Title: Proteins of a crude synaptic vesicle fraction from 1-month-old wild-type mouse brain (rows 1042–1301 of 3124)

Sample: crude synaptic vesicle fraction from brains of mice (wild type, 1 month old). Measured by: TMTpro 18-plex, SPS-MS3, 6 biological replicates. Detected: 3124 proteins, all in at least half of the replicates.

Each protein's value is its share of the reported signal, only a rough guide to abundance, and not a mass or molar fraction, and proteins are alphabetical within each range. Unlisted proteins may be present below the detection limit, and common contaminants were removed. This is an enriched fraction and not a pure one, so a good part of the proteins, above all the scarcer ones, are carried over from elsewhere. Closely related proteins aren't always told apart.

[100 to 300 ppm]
gene	protein_id	protein_name	usual_location
Abcb7	Q61102	Iron-sulfur clusters transporter ABCB7, mitochondrial	mitochondrion
Abhd10	Q6PE15	Palmitoyl-protein thioesterase ABHD10, mitochondrial	mitochondrion
Abhd6	Q8R2Y0	Monoacylglycerol lipase ABHD6	late endosome membrane and lysosome
Abi1	Q8CBW3	Abl interactor 1	cytoplasm and nucleus
Acat2	Q8CAY6	Acetyl-CoA acetyltransferase, cytosolic	cytoplasm and cytosol
Acot2	Q9QYR9	Acyl-coenzyme A thioesterase 2, mitochondrial	mitochondrion
Actn2	Q9JI91	Alpha-actinin-2	cytoplasm and myofibril
Actr3b	Q641P0	Actin-related protein 3B	cytoplasm and cytoskeleton
Adam11	Q9R1V4	Disintegrin and metalloproteinase domain-containing protein 11	presynaptic cell membrane and perikaryon
Adcy2	Q80TL1	Adenylate cyclase type 2	membrane and cell membrane
Add3	Q9QYB5	Gamma-adducin	cytoplasm and cytoskeleton
Afdn	Q9QZQ1	Afadin	cell junction and adherens junction
Agfg1	Q8K2K6	Arf-GAP domain and FG repeat-containing protein 1	nucleus and cytoplasmic vesicle
Agpat3	Q9D517	1-acyl-sn-glycerol-3-phosphate acyltransferase gamma	endoplasmic reticulum and nucleus
Ahcyl2	Q68FL4	Putative adenosylhomocysteinase 3	cytoplasm and microsome
Ajm1	A2AJA9	Apical junction component 1 homolog	apical cell membrane and cell projection
Ak5	Q920P5	Adenylate kinase isoenzyme 5	cytoplasm
Akap12	Q9WTQ5	A-kinase anchor protein 12	cytoplasm and cytoskeleton
Aldh18a1	Q9Z110	Delta-1-pyrroline-5-carboxylate synthase	mitochondrion
Aplp2	Q06335	Amyloid beta precursor like protein 2	cell membrane and nucleus
App	P12023	Amyloid-beta precursor protein	cell membrane and membrane
Arf4	P61750	ADP-ribosylation factor 4	Golgi and membrane
Arfgap1	Q9EPJ9	ADP-ribosylation factor GTPase-activating protein 1	cytoplasm and Golgi
Arfgef2	A2A5R2	Brefeldin A-inhibited guanine nucleotide-exchange protein 2	cytoplasm and membrane
Arhgap26	Q6ZQ82	Rho GTPase-activating protein 26	cell junction and focal adhesion
Arl6ip5	Q8R5J9	PRA1 family protein 3	endoplasmic reticulum and cell membrane
Arrb1	Q8BWG8	Beta-arrestin-1	cytoplasm and nucleus
Asah1	Q9WV54	Acid ceramidase	lysosome and secreted
Asap1	Q9QWY8	Arf-GAP with SH3 domain, ANK repeat and PH domain-containing protein 1	cytoplasm and membrane
Atic	Q9CWJ9	Bifunctional purine biosynthesis protein ATIC	cytoplasm and cytosol
Atl3	Q91YH5	Atlastin-3	endoplasmic reticulum
Atp5f1d	Q9D3D9	ATP synthase F(1) complex subunit delta, mitochondrial	mitochondrion
Atp5if1	O35143	ATPase inhibitor, mitochondrial	mitochondrion
Atp6v1g2	Q9WTT4	V-type proton ATPase subunit G 2	melanosome and cytoplasmic vesicle
Bcap31	Q61335	B-cell receptor-associated protein 31	endoplasmic reticulum
Bcat1	P24288	Branched-chain-amino-acid aminotransferase, cytosolic	cytoplasm
Bcl2l13	P59017	Bcl-2-like protein 13	mitochondrion
Bpnt2	Q80V26	Golgi-resident adenosine 3',5'-bisphosphate 3'-phosphatase	Golgi
Brsk2	Q69Z98	Serine/threonine-protein kinase BRSK2	cytoplasm and cytoskeleton
Btbd17	Q9DB72	BTB/POZ domain-containing protein 17	secreted
C2cd4c	Q5HZI2	C2 calcium-dependent domain-containing protein 4C	
Ca8	P28651	Carbonic anhydrase-related protein	
Cacna1a	P97445	Voltage-dependent P/Q-type calcium channel subunit alpha-1A	cell membrane
Cacng8	Q8VHW2	Voltage-dependent calcium channel gamma-8 subunit	cell membrane and postsynaptic density membrane
Capn5	O08688	Calpain-5	
Caprin1	Q60865	Caprin-1	cytoplasm and cytoplasmic ribonucleoprotein granule
Cdipt	Q8VDP6	CDP-diacylglycerol--inositol 3-phosphatidyltransferase	endoplasmic reticulum and cell membrane
Cdk5	P49615	Cyclin-dependent kinase 5	nucleus and cytoplasm
Cep170b	Q80U49	Centrosomal protein of 170 kDa protein B	cytoplasm and cytoskeleton
Chchd3	Q9CRB9	MICOS complex subunit Mic19	mitochondrion and cytoplasm
Chchd6	Q91VN4	MICOS complex subunit Mic25	mitochondrion
Chid1	Q922Q9	Chitinase domain-containing protein 1	secreted and lysosome
Chl1	P70232	Neural cell adhesion molecule L1-like protein	cell membrane and secreted
Clpp	O88696	ATP-dependent Clp protease proteolytic subunit, mitochondrial	mitochondrion
Clta	O08585	Clathrin light chain A	cytoplasmic vesicle membrane and membrane
Cnn3	Q9DAW9	Calponin-3	
Cntfr	O88507	Ciliary neurotrophic factor receptor subunit alpha	cell membrane
Cops4	O88544	COP9 signalosome complex subunit 4	cytoplasm and nucleus
Coro2b	Q8BH44	Coronin-2B	cytoplasm and cytoskeleton
Crkl	P47941	Crk-like protein	
Cspg5	Q71M36	Chondroitin sulfate proteoglycan 5	cell membrane and synaptic cell membrane
Cul2	Q9D4H8	Cullin-2	nucleus
Cxadr	P97792	Coxsackievirus and adenovirus receptor homolog	cell membrane and basolateral cell membrane
Cyb5b	Q9CQX2	Cytochrome b5 type B	mitochondrion
Dab2ip	Q3UHC7	Disabled homolog 2-interacting protein	cytoplasm and cell membrane
Dag1	Q62165	Dystroglycan 1	secreted and extracellular space
Dcakd	Q8BHC4	Dephospho-CoA kinase domain-containing protein	
Dctn4	Q8CBY8	Dynactin subunit 4	cytoplasm and cytoskeleton
Ddt	O35215	D-dopachrome decarboxylase	cytoplasm
Dgke	Q9R1C6	Diacylglycerol kinase epsilon	membrane and cytoplasm
Dhrs7b	Q99J47	Dehydrogenase/reductase SDR family member 7B	endoplasmic reticulum
Dip2b	Q3UH60	Disco-interacting protein 2 homolog B	cell projection and dendrite
Dnaja4	Q9JMC3	DnaJ homolog subfamily A member 4	membrane
Dnajc11	Q5U458	DnaJ homolog subfamily C member 11	mitochondrion
Dock3	Q8CIQ7	Dedicator of cytokinesis protein 3	cytoplasm
Dock9	Q8BIK4	Dedicator of cytokinesis protein 9	endomembrane system
Dusp3	Q9D7X3	Dual specificity protein phosphatase 3	nucleus and cytoplasm
Dync1i2	O88487	Cytoplasmic dynein 1 intermediate chain 2	cytoplasm and cytoskeleton
Eci2	Q9WUR2	Enoyl-CoA delta isomerase 2	mitochondrion and peroxisome
Eea1	Q8BL66	Early endosome antigen 1	cytoplasm and early endosome membrane
Epn2	Q8CHU3	Epsin-2	cytoplasm
Erp44	Q9D1Q6	Endoplasmic reticulum resident protein 44	endoplasmic reticulum
Exoc1	Q8R3S6	Exocyst complex component 1	midbody and midbody ring
Exoc6b	A6H5Z3	Exocyst complex component 6B	
Exoc8	Q6PGF7	Exocyst complex component 8	cytoplasm and perinuclear region
Fahd2a	Q3TC72	Oxaloacetate tautomerase Fahd2a, mitochondrial	mitochondrion
Fam177a1	Q8BR63	Protein FAM177A1	
Farsa	Q8C0C7	Phenylalanine--tRNA ligase alpha subunit	cytoplasm
Fech	P22315	Ferrochelatase, mitochondrial	mitochondrion
Fkbp1a	P26883	Peptidyl-prolyl cis-trans isomerase FKBP1A	cytoplasm and cytosol
Fmn2	Q9JL04	Formin-2	cytoplasm and cytoskeleton
Fmnl2	A2APV2	Formin-like protein 2	
Fnta	Q61239	Protein farnesyltransferase/geranylgeranyltransferase type-1 subunit alpha	
Fsd1	Q7TPM6	Fibronectin type III and SPRY domain-containing protein 1	cytoplasm and cytoskeleton
Fus	P56959	RNA-binding protein FUS	nucleus
Fxr1	Q61584	RNA-binding protein FXR1	cytoplasm and cytoplasmic ribonucleoprotein granule
Gabbr1	Q9WV18	Gamma-aminobutyric acid type B receptor subunit 1	cell membrane and postsynaptic cell membrane
Gabra1	P62812	Gamma-aminobutyric acid receptor subunit alpha-1	postsynaptic cell membrane and cell membrane
Gad2	P48320	Glutamate decarboxylase 2	cytoplasm and cytosol
Gfap	P03995	Glial fibrillary acidic protein	cytoplasm
Gfm1	Q8K0D5	Elongation factor G, mitochondrial	mitochondrion
Gk	Q64516	Glycerol kinase	mitochondrion and nucleus
Glg1	Q61543	Golgi apparatus protein 1	cell membrane and Golgi
Gnas	P63094	Guanine nucleotide-binding protein G(s) subunit alpha isoforms short	cell membrane
Gnl1	P36916	Guanine nucleotide-binding protein-like 1	
Gpr37l1	Q99JG2	G-protein coupled receptor 37-like 1	cell membrane and cell projection
Grid2ip	Q0QWG9	Delphilin	postsynaptic cell membrane and cell projection
Gsk3a	Q2NL51	Glycogen synthase kinase-3 alpha	
Gstz1	Q9WVL0	Maleylacetoacetate isomerase	cytoplasm
H2bc3	Q64475	Histone H2B type 1-B	nucleus and chromosome
Hadh	Q61425	Hydroxyacyl-coenzyme A dehydrogenase, mitochondrial	mitochondrion and nucleus
Hcn1	O88704	Potassium/sodium hyperpolarization-activated cyclic nucleotide-gated channel 1	cell membrane
Hdhd2	Q3UGR5	Haloacid dehalogenase-like hydrolase domain-containing protein 2	
Hgs	Q99LI8	Hepatocyte growth factor-regulated tyrosine kinase substrate	cytoplasm and early endosome membrane
Hint2	Q9D0S9	Adenosine 5'-monophosphoramidase HINT2	mitochondrion
Homer2	Q9QWW1	Homer protein homolog 2	cytoplasm and cell membrane
Iars1	Q8BU30	Isoleucine--tRNA ligase, cytoplasmic	cytoplasm and cytosol
Ide	Q9JHR7	Insulin-degrading enzyme	cytoplasm and cytosol
Ilk	O55222	Scaffold protein ILK	cell junction and focal adhesion
Isoc1	Q91V64	Isochorismatase domain-containing protein 1	
Kbtbd11	Q8BNW9	Kelch repeat and BTB domain-containing protein 11	
Kcnab1	P63143	Voltage-gated potassium channel subunit beta-1	cytoplasm and membrane
Kctd16	Q5DTY9	BTB/POZ domain-containing protein KCTD16	presynaptic cell membrane and postsynaptic cell membrane
Kgd4	Q9CQX8	Alpha-ketoglutarate dehydrogenase component 4	mitochondrion
Klc1	O88447	Kinesin light chain 1	cell projection and growth cone
Lamtor1	Q9CQ22	Ragulator complex protein LAMTOR1	lysosome and late endosome membrane
Lgalsl	Q8VED9	Galectin-related protein	
Lgi3	Q8K406	Leucine-rich repeat LGI family member 3	secreted and cytoplasmic vesicle
Llgl1	Q80Y17	Lethal(2) giant larvae protein homolog 1	early endosome membrane and Golgi
Lman2	Q9DBH5	Vesicular integral-membrane protein VIP36	Golgi
Lrrc4b	P0C192	Leucine-rich repeat-containing protein 4B	membrane and presynaptic cell membrane
Lrrc59	Q922Q8	Leucine-rich repeat-containing protein 59	microsome membrane and endoplasmic reticulum
Lxn	P70202	Latexin	cytoplasm
Map2k4	P47809	Dual specificity mitogen-activated protein kinase kinase 4	cytoplasm and nucleus
Micos13	Q8R404	MICOS complex subunit MIC13	mitochondrion
Micu1	Q8VCX5	Calcium uptake protein 1, mitochondrial	mitochondrion
Mogs	Q80UM7	Mannosyl-oligosaccharide glucosidase	endoplasmic reticulum
Mpi	Q924M7	Mannose-6-phosphate isomerase	cytoplasm
Mpp1	P70290	55 kDa erythrocyte membrane protein	cell membrane and cell projection
Mrpl1	Q99N96	Large ribosomal subunit protein uL1m	mitochondrion
Mrps9	Q9D7N3	Small ribosomal subunit protein uS9m	mitochondrion
Mrrf	Q9D6S7	Ribosome-recycling factor, mitochondrial	mitochondrion
Mtatp8	P03930	ATP synthase F(0) complex subunit 8	mitochondrion
Mtmr1	Q9Z2C4	Phosphatidylinositol-3-phosphate phosphatase MTMR1	cell membrane and cytoplasm
Mtpn	P62774	Myotrophin	cytoplasm and nucleus
Mtx1	P47802	Metaxin-1	mitochondrion
Nars1	Q8BP47	Asparagine--tRNA ligase, cytoplasmic	cytoplasm
Ncstn	P57716	Nicastrin	membrane and cytoplasmic vesicle membrane
Ndrg4	Q8BTG7	Protein NDRG4	cytoplasm and cytosol
Ndufb5	Q9CQH3	NADH dehydrogenase [ubiquinone] 1 beta subcomplex subunit 5, mitochondrial	mitochondrion
Ndufs8	Q8K3J1	NADH dehydrogenase [ubiquinone] iron-sulfur protein 8, mitochondrial	mitochondrion
Neo1	P97798	Neogenin	cell membrane
Nipsnap1	O55125	Protein NipSnap homolog 1	mitochondrion
Nisch	Q80TM9	Nischarin	cell membrane and cytoplasm
Nln	Q91YP2	Neurolysin, mitochondrial	mitochondrion and cytoplasm
Ntrk2	P15209	BDNF/NT-3 growth factors receptor	cell membrane and endosome membrane
Osbpl1a	Q91XL9	Oxysterol-binding protein-related protein 1	late endosome
Pa2g4	P50580	Proliferation-associated protein 2G4	cytoplasm and nucleus
Pak2	Q8CIN4	Serine/threonine-protein kinase PAK 2	cytoplasm and nucleus
Pakap	O54931	PALM2-AKAP2 fusion protein	apical cell membrane
Pck2	Q8BH04	Phosphoenolpyruvate carboxykinase [GTP], mitochondrial	mitochondrion
Pcp4	P63054	Calmodulin regulator protein PCP4	
Pcyox1l	Q8C7K6	Prenylcysteine oxidase 1-like	secreted
Pdcd5	P56812	Programmed cell death protein 5	
Pde1a	Q61481	Dual specificity calcium/calmodulin-dependent 3',5'-cyclic nucleotide phosphodiesterase 1A	cell projection and cilium
Pdk1	Q8BFP9	[Pyruvate dehydrogenase (acetyl-transferring)] kinase isozyme 1, mitochondrial	mitochondrion
Pdk3	Q922H2	[Pyruvate dehydrogenase (acetyl-transferring)] kinase isozyme 3, mitochondrial	mitochondrion
Pdxk	Q8K183	Pyridoxal kinase	cytoplasm and cytosol
Pex14	Q9R0A0	Peroxisomal membrane protein PEX14	peroxisome
Pgp	Q8CHP8	Glycerol-3-phosphate phosphatase	
Pgrmc1	O55022	Membrane-associated progesterone receptor component 1	microsome membrane and endoplasmic reticulum
Phkb	Q7TSH2	Phosphorylase b kinase regulatory subunit beta	cell membrane
Pip4k2b	Q80XI4	Phosphatidylinositol 5-phosphate 4-kinase type-2 beta	endoplasmic reticulum and cell membrane
Pip4k2c	Q91XU3	Phosphatidylinositol 5-phosphate 4-kinase type-2 gamma	endoplasmic reticulum and cytoplasm
Pitpnc1	Q8K4R4	Cytoplasmic phosphatidylinositol transfer protein 1	cytoplasm and nucleus
Pls1	Q3V0K9	Plastin-1	cytoplasm and cell projection
Ppp1r9b	Q6R891	Neurabin-2	cytoplasm and cytoskeleton
Ppp3cb	P48453	Serine/threonine-protein phosphatase 2B catalytic subunit beta isoform	cytoplasm
Prkar1b	P12849	cAMP-dependent protein kinase type I-beta regulatory subunit	cell membrane
Psmd6	Q99JI4	26S proteasome non-ATPase regulatory subunit 6	
Psmd8	Q9CX56	26S proteasome non-ATPase regulatory subunit 8	
Psme1	P97371	Proteasome activator complex subunit 1	
Ptk2b	Q9QVP9	Protein-tyrosine kinase 2-beta	cytoplasm and perinuclear region
Rab11fip2	G3XA57	Rab11 family-interacting protein 2	cell membrane and recycling endosome membrane
Rab39b	Q8BHC1	Ras-related protein Rab-39B	cell membrane and cytoplasmic vesicle membrane
Rab3gap2	Q8BMG7	Rab3 GTPase-activating protein non-catalytic subunit	cytoplasm and endoplasmic reticulum
Rab8a	P55258	Ras-related protein Rab-8A	cell membrane and Golgi
Rad23b	P54728	UV excision repair protein RAD23 homolog B	nucleus and cytoplasm
Rap1gap2	Q5SVL6	Rap1 GTPase-activating protein 2	cytoplasm
Rapgef2	Q8CHG7	Rap guanine nucleotide exchange factor 2	cytoplasm and perinuclear region
Rasgrf2	P70392	Ras-specific guanine nucleotide-releasing factor 2	cytoplasm and cell membrane
Rdh14	Q9ERI6	Retinol dehydrogenase 14	
Rgs14	P97492	Regulator of G-protein signaling 14	nucleus and pml body
Rgs17	Q9QZB0	Regulator of G-protein signaling 17	membrane and synapse
Rgs20	Q9QZB1	Regulator of G-protein signaling 20	membrane and nucleus
Rmc1	Q8VC42	Regulator of MON1-CCZ1 complex	lysosome and late endosome membrane
Robo2	Q7TPD3	Roundabout homolog 2	membrane
Rpl10a	P53026	Large ribosomal subunit protein uL1	cytoplasm
Rpl14	Q9CR57	Large ribosomal subunit protein eL14	cytoplasm
Rpl34	Q9D1R9	Large ribosomal subunit protein eL34	cytoplasm and cytosol
Rpl5	P47962	Large ribosomal subunit protein uL18	cytoplasm and nucleus
Rtcb	Q99LF4	RNA-splicing ligase RtcB homolog	nucleus and cytoplasm
Sarm1	Q6PDS3	NAD(+) hydrolase SARM1	cytoplasm and cell projection
Scfd1	Q8BRF7	Sec1 family domain-containing protein 1	cytoplasm and endoplasmic reticulum
Scyl2	Q8CFE4	SCY1-like protein 2	cytoplasmic vesicle and clathrin-coated vesicle
Sec14l2	Q99J08	SEC14-like protein 2	cytoplasm and nucleus
Sec23a	Q01405	Protein transport protein Sec23A	cytoplasmic vesicle and copii-coated vesicle membrane
Sec31a	Q3UPL0	Protein transport protein Sec31A	cytoplasm and cytoplasmic vesicle
Sema4d	O09126	Semaphorin-4D	cell membrane
Sema7a	Q9QUR8	Semaphorin-7A	cell membrane
Septin10	Q8C650	Septin-10	cytoplasm and cytoskeleton
Serbp1	Q9CY58	SERPINE1 mRNA-binding protein 1	cytoplasm and nucleus
Serpinb6	Q60854	Serpin B6	cytoplasm
Sik3	Q6P4S6	Serine/threonine-protein kinase SIK3	cytoplasm
Slc22a23	Q3UHH2	Solute carrier family 22 member 23	membrane
Slc32a1	O35633	Vesicular inhibitory amino acid transporter	cytoplasmic vesicle membrane and presynapse
Slc38a3	Q9DCP2	Sodium-coupled neutral amino acid transporter 3	cell membrane and basolateral cell membrane
Slc7a11	Q9WTR6	Cystine/glutamate transporter	cell membrane and cell projection
Slc7a14	Q8BXR1	Solute carrier family 7 member 14	lysosome
Slc7a8	Q9QXW9	Large neutral amino acids transporter small subunit 2	cell membrane and basolateral cell membrane
Slc8a3	S4R2P9	Sodium/calcium exchanger 3	cell membrane and perikaryon
Slc9a1	Q61165	Sodium/hydrogen exchanger 1	cell membrane and basolateral cell membrane
Slk	O54988	STE20-like serine/threonine-protein kinase	cytoplasm
Sncb	Q91ZZ3	Beta-synuclein	cytoplasm
Snx2	Q9CWK8	Sorting nexin-2	early endosome membrane and cell projection
Snx5	Q9D8U8	Sorting nexin-5	endosome and early endosome
Sorbs1	Q62417	Sorbin and SH3 domain-containing protein 1	cell junction and adherens junction
Sorl1	O88307	Sortilin-related receptor	Golgi and endosome membrane
Srgap3	Q812A2	SLIT-ROBO Rho GTPase-activating protein 3	
Srp54	P14576	Signal recognition particle subunit SRP54	nucleus and cytoplasm
Srpk2	O54781	SRSF protein kinase 2	cytoplasm and nucleus
Ssr1	Q9CY50	Translocon-associated protein subunit alpha	endoplasmic reticulum
Stk24	Q99KH8	Serine/threonine-protein kinase 24	cytoplasm and nucleus
Stx16	Q8BVI5	Syntaxin-16	Golgi
Stx7	O70439	Syntaxin-7	early endosome membrane
Sult4a1	P63046	Sulfotransferase 4A1	cytoplasm
Syncrip	Q7TMK9	Heterogeneous nuclear ribonucleoprotein Q	nucleus and nucleoplasm
Syngr3	Q8R191	Synaptogyrin-3	cytoplasmic vesicle and secretory vesicle
Syt2	P46097	Synaptotagmin-2	cytoplasmic vesicle and secretory vesicle
Tbc1d24	Q3UUG6	TBC1 domain family member 24	cell membrane and cytoplasm
Tm9sf3	Q9ET30	Transmembrane 9 superfamily member 3	membrane
Tnpo2	Q99LG2	Transportin-2	cytoplasm and nucleus
Tollip	Q9QZ06	Toll-interacting protein	cytoplasm and endosome
Tomm40	Q9QYA2	Mitochondrial import receptor subunit TOM40 homolog	mitochondrion
Tpt1	P63028	Translationally-controlled tumor protein	cytoplasm
Traf3	Q60803	TNF receptor-associated factor 3	cytoplasm and endosome
Trim2	Q9ESN6	Tripartite motif-containing protein 2	cytoplasm
Tsg101	Q61187	Tumor susceptibility gene 101 protein	cytoplasm and early endosome membrane
Tst	P52196	Thiosulfate sulfurtransferase	mitochondrion
Ube2v1	Q9CZY3	Ubiquitin-conjugating enzyme E2 variant 1	nucleus
Ube3a	O08759	Ubiquitin-protein ligase E3A	cytoplasm and nucleus
Ubqln1	Q8R317	Ubiquilin-1	nucleus and cytoplasm
Ugt8	Q64676	2-hydroxyacylsphingosine 1-beta-galactosyltransferase	membrane and endoplasmic reticulum
Uqcr10	Q8R1I1	Cytochrome b-c1 complex subunit 9	mitochondrion
Uqcrh	P99028	Cytochrome b-c1 complex subunit 6, mitochondrial	mitochondrion
Usp14	Q9JMA1	Ubiquitin carboxyl-terminal hydrolase 14	cytoplasm and cell membrane
Vps33b	P59016	Vacuolar protein sorting-associated protein 33B	late endosome membrane and lysosome
Vps45	P97390	Vacuolar protein sorting-associated protein 45	Golgi and endosome membrane
Wasl	Q91YD9	Actin nucleation-promoting factor WASL	cytoplasm and cytoskeleton
Wdr48	Q8BH57	WD repeat-containing protein 48	nucleus and cytoplasm